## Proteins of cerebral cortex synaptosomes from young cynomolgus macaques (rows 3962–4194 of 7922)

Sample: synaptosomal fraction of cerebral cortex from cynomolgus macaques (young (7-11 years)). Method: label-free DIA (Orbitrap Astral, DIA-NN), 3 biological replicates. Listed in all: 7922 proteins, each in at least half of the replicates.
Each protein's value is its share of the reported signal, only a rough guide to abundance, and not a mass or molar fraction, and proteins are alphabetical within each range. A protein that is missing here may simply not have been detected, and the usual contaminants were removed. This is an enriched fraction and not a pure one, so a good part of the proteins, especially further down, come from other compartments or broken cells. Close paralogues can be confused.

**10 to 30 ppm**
- Cyclic nucleotide-binding domain-containing protein (A0A2K5TTN9)
- Protein SET (A0A2K5U0J2)
- Zinc finger Ran-binding domain-containing protein 2 (A0A2K5UB68)
- Contactin-associated protein-like 3 (A0A2K5UD06)
- Phosducin-like protein 3 (A0A2K5UKB1)
- Rho-GAP domain-containing protein (A0A2K5UPQ7)
- Golgin subfamily A member 7 (A0A2K5V3I9)
- 60S ribosomal protein L18a (A0A2K5VJD7)
- Fcf2 pre-rRNA processing C-terminal domain-containing protein (A0A2K5WA80)
- Mitoguardin 2 (A0A2K5WG01)
- Charged multivesicular body protein 6 (A0A7N9CC05)
- ATP synthase subunit (A0A7N9CGV3)
- Alpha/beta hydrolase domain-containing protein 17B (ABHD17B)
- Abhydrolase domain containing 6, acylglycerol lipase (ABHD6)
- Acyl-CoA dehydrogenase family member 10 (ACAD10)
- Acyl-CoA binding domain containing 3 (ACBD3)
- acid phosphatase (ACP6)
- Propionate--CoA ligase (ACSS2)
- Adenylate cyclase type 8 (ADCY8)
- Adhesion G protein-coupled receptor V1 (ADGRV1)
- Adenylosuccinate lyase (ADSL)
- N(4)-(beta-N-acetylglucosaminyl)-L-asparaginase (AGA)
- Apoptosis inducing factor mitochondria associated 3 (AIFM3)
- Angel homolog 1 (ANGEL1)
- Apolipoprotein A-I (APOA1)
- Rho GTPase-activating protein 12 (ARHGAP12)
- RBR-type E3 ubiquitin transferase (ARIH1)
- ADP-ribosylation factor-like protein 2-binding protein (ARL2BP)
- Damage-control phosphatase ARMT1 (ARMT1)
- cAMP regulated phosphoprotein 21 (ARPP21)
- Asparagine synthetase [glutamine-hydrolyzing] (ASNS)
- Autophagy related 13 (ATG13)
- Renin receptor (ATP6AP2)
- Phospholipid-transporting ATPase (ATP8B3)
- Apoptosis and caspase activation inhibitor (AVEN)
- 5-azacytidine-induced protein 2 (AZI2)
- BolA family member 3 (BOLA3)
- BLOC-1-related complex subunit 7 (BORCS7)
- Complement C1s (C1S)
- Chromosome 2 open reading frame 69 (C2orf69)
- Carbonic anhydrase (CA7)
- ADP-ribosyl cyclase/cyclic ADP-ribose hydrolase 1 (CD38)
- Cilia- and flagella-associated protein 91 (CFAP91)
- Complement factor H (CFH)
- Rab proteins geranylgeranyltransferase component A (CHM)
- Cytosolic iron-sulfur assembly component 2B (CIAO2B)
- Chloride channel protein (CLCN3)
- Consortin, connexin sorting protein (CNST)
- Collagen type I alpha 1 chain (COL1A1)
- Corticoliberin (CRH)
- Cystathionine gamma-lyase (CTH)
- Pro-cathepsin H (CTSH)
- Cytoplasmic FMR1-interacting protein (CYFIP1)
- Cytochrome P450 family 46 subfamily A member 1 (CYP46A1)
- DDB1 and CUL4 associated factor 6 (DCAF6)
- receptor protein-tyrosine kinase (DDR1)
- Disco interacting protein 2 homolog A (DIP2A)
- DnaJ homolog subfamily B member 14 (DNAJB14)
- Dedicator of cytokinesis 4 (DOCK4)
- Dpy-19 like C-mannosyltransferase 1 (DPY19L1)
- Dual specificity tyrosine-phosphorylation-regulated kinase 1A (DYRK1A)
- Ephrin-B1 (EFNB1)
- EFR3 homolog A (EFR3A)
- Receptor protein-tyrosine kinase (EGFR)
- EH domain binding protein 1 (EHBP1)
- EH domain containing 4 (EHD4)
- Elongator complex protein 2 (ELP2)
- Elongator complex protein 6 (ELP6)
- Ergosterol biosynthesis 28 homolog (ERG28)
- Erlin (ERLIN1)
- Family with sequence similarity 120B (FAM120B)
- Family with sequence similarity 172 member A (FAM172A)
- Family with sequence similarity 217 member B (FAM217B)
- Family with sequence similarity 89 member B (FAM89B)
- Family with sequence similarity 98 member A (FAM98A)
- FAST kinase domains 2 (FASTKD2)
- F-box and leucine-rich repeat protein 20 (FBXL20)
- F-box protein 31 (FBXO31)
- F-box protein 7 (FBXO7)
- F-BAR domain only protein 2 (FCHO2)
- peptidylprolyl isomerase (FKBP10)
- Filamin C (FLNC)
- Fibromodulin (FMOD)
- Fibronectin (FN1)
- Fibronectin type III domain containing 3A (FNDC3A)
- Forkhead box K1 (FOXK1)
- Fucosyltransferase (FUT9)
- RNA-binding protein FXR1 (FXR1)
- 40S ribosomal protein S7 (G7Q321)
- Polypeptide N-acetylgalactosaminyltransferase (GALNT16)
- Polypeptide N-acetylgalactosaminyltransferase (GALNT17)
- Glycerophosphodiester phosphodiesterase domain containing 2 (GDPD2)
- Glycerophosphodiester phosphodiesterase domain containing 5 (GDPD5)
- GDP-mannose 4,6-dehydratase (GMDS)
- Golgi integral membrane protein 4 (GOLIM4)
- Glutamate receptor interacting protein 2 (GRIP2)
- GSG1 like (GSG1L)
- GTP-binding protein 10 (GTPBP10)
- Histone H2B (H2BC11)
- 3-hydroxyanthranilate 3,4-dioxygenase (HAAO)
- Very-long-chain (3R)-3-hydroxyacyl-CoA dehydratase (HACD2)
- Hook microtubule tethering protein 1 (HOOK1)
- HCLS1 binding protein 3 (HS1BP3)
- Huntingtin-interacting protein K (HYPK)
- adenylate cyclase (I7G4M3)
- Phosphatidylinositol 3,4,5-trisphosphate 5-phosphatase 2 (INPPL1)
- Importin 9 (IPO9)
- Integrin beta (ITGB4)
- KN motif and ankyrin repeat domains 4 (KANK4)
- 3-dehydrosphinganine reductase (KDSR)
- Kirre like nephrin family adhesion molecule 3 (KIRREL3)
- Kinesin light chain (KLC3)
- Lipid droplet-associated hydrolase (LDAH)
- LIM domain kinase 1 (LIMK1)
- Lipopolysaccharide induced TNF factor (LITAF)
- Lamin B1 (LMNB1)
- Leucine rich adaptor protein 1 (LURAP1)
- Leucine zipper protein 2 (LUZP2)
- Mannosidase endo-alpha like (MANEAL)
- Stress-activated protein kinase JNK (MAPK8)
- Mab-21 domain containing 2 (MB21D2)
- Multiple C2 and transmembrane domain containing 1 (MCTP1)
- Myocyte enhancer factor 2B (MEF2B)
- MIA SH3 domain ER export factor 2 (MIA2)
- Myeloid leukemia factor 1 (MLF1)
- MMS19 nucleotide excision repair protein (MMS19)
- Methylthioribose-1-phosphate isomerase (MRI1)
- Large ribosomal subunit protein bL34m (MRPL34)
- Small ribosomal subunit protein uS5m (MRPS5)
- Peptide-methionine (R)-S-oxide reductase (MSRB2)
- receptor protein-tyrosine kinase (MST1R)
- Mitochondrial fission process protein 1 (MTFP1)
- Mitochondrial GTPase 1 (MTG1)
- Myosin VIIA and Rab interacting protein (MYRIP)
- Nectin cell adhesion molecule 3 (NECTIN3)
- Neuralized E3 ubiquitin protein ligase 4 (NEURL4)
- Peptide-N(4)-(N-acetyl-beta-glucosaminyl)asparagine amidase (NGLY1)
- NHL repeat containing 2 (NHLRC2)
- Nidogen 1 (NID1)
- NIPA like domain containing 3 (NIPAL3)
- Nicotinamide-nucleotide adenylyltransferase (NMNAT3)
- Nitric oxide associated 1 (NOA1)
- Aminopeptidase like 1 (NPEPL1)
- tRNA (cytosine(34)-C(5))-methyltransferase (NSUN2)
- 5'-nucleotidase domain containing 1 (NT5DC1)
- NACHT and WD repeat domain containing 1 (NWD1)
- Opioid growth factor receptor like 1 (OGFRL1)
- Par-3 family cell polarity regulator (PARD3)
- Poly [ADP-ribose] polymerase (PARP4)
- Protocadherin 19 (PCDH19)
- Protocadherin beta 4 (PCDHB4)
- PEST proteolytic signal-containing nuclear protein (PCNP)
- Phosducin like (PDCL)
- Phosphodiesterase (PDE1C)
- Phosphodiesterase (PDE4B)
- Protein pelota homolog (PELO)
- Phosphoacetylglucosamine mutase (PGM3)
- CDP-diacylglycerol--glycerol-3-phosphate 3-phosphatidyltransferase (PGS1)
- phospholipase A2 (PLA2G6)
- 1-phosphatidylinositol 4,5-bisphosphate phosphodiesterase (PLCB3)
- Pleckstrin homology domain containing B1 (PLEKHB1)
- Protein O-glucosyltransferase 1 (POGLUT1)
- Amidophosphoribosyltransferase (PPAT)
- protein-serine/threonine phosphatase (PPM1B)
- Protein phosphatase 6 regulatory subunit 3 (PPP6R3)
- Polyglutamine-binding protein 1 (PQBP1)
- Proline rich and Gla domain 3 (PRRG3)
- Protein tyrosine phosphatase mitochondrial 1 (PTPMT1)
- protein-tyrosine-phosphatase (PTPRR)
- Pumilio homolog 1 (PUM1)
- Purine rich element binding protein G (PURG)
- PVR cell adhesion molecule (PVR)
- Ras-related protein Rab-8B (RAB8B)
- RAB9B, member RAS oncogene family (RAB9B)
- PRA1 family protein (RABAC1)
- Ras-related protein Ral-B (RALB)
- E3 ubiquitin-protein ligase RNF114 (RNF114)
- Ro60, Y RNA binding protein (RO60)
- RNA polymerase II associated protein 1 (RPAP1)
- Reticulon 4 receptor like 1 (RTN4RL1)
- Protein S100 (S100A16)
- Spermidine/spermine N1-acetyltransferase family member 2 (SAT2)
- Scinderin (SCIN)
- Protein transport protein SEC23 (SEC23B)
- SEH1 like nucleoporin (SEH1L)
- Splicing factor 3a subunit 1 (SF3A1)
- Solute carrier family 25 member 44 (SLC25A44)
- Structural maintenance of chromosomes protein (SMC1A)
- Small nuclear ribonucleoprotein U5 subunit 40 (SNRNP40)
- Spermatogenesis associated 2 like (SPATA2L)
- Sprouty RTK signaling antagonist 4 (SPRY4)
- Signal recognition particle subunit SRP54 (SRP54)
- Arsenite-resistance protein 2 (SRRT)
- Serine and arginine rich splicing factor 6 (SRSF6)
- StAR related lipid transfer domain containing 7 (STARD7)
- dolichyl-diphosphooligosaccharide--protein glycotransferase (STT3B)
- ATP-dependent RNA helicase SUPV3L1, mitochondrial (SUPV3L1)
- Symplekin scaffold protein (SYMPK)
- F-box-like/WD repeat-containing protein TBL1X (TBL1X)
- Tudor and KH domain containing (TDRKH)
- Teneurin transmembrane protein 1 (TENM1)
- Transmembrane protein 132E (TMEM132E)
- Torsin-1A (TOR1A)
- Tropomyosin beta chain (TPM2)
- TNF receptor-associated factor (TRAF3)
- TSC22 domain family protein 3 (TSC22D3)
- TSPO associated protein 1 (TSPOAP1)
- Tubulin tyrosine ligase like 12 (TTLL12)
- Taxilin gamma (TXLNG)
- Thioredoxin-like protein (TXNL4A)
- UDP-N-acetylglucosamine pyrophosphorylase 1 (UAP1)
- Ubiquitin like modifier activating enzyme 2 (UBA2)
- Ubiquitin associated and SH3 domain containing B (UBASH3B)
- Ubiquitin conjugation factor E4 (UBE4A)
- Upstream binding protein 1 (UBP1)
- Protein unc-119 homolog A (UNC119)
- Netrin receptor UNC5 (UNC5C)
- Unc-79 homolog, NALCN channel complex subunit (UNC79)
- Uracil-DNA glycosylase (UNG)
- uroporphyrinogen-III synthase (UROS)
- Ubiquitin carboxyl-terminal hydrolase (USP15)
- ubiquitinyl hydrolase 1 (USP25)
- VPS35 endosomal protein-sorting factor-like (VPS35L)
- VPS8 subunit of CORVET complex (VPS8)
- WD repeat and FYVE domain containing 3 (WDFY3)
- WD repeat domain 5 (WDR5)
- non-specific serine/threonine protein kinase (WNK3)
- X-ray repair cross complementing 1 (XRCC1)
- Protein YIPF (YIPF2)
- Threonylcarbamoyl-AMP synthase (YRDC)
- YTH domain-containing family protein 2 (YTHDF2)
- Zinc finger FYVE domain-containing protein (ZFYVE9)
- Zinc finger protein 598, E3 ubiquitin ligase (ZNF598)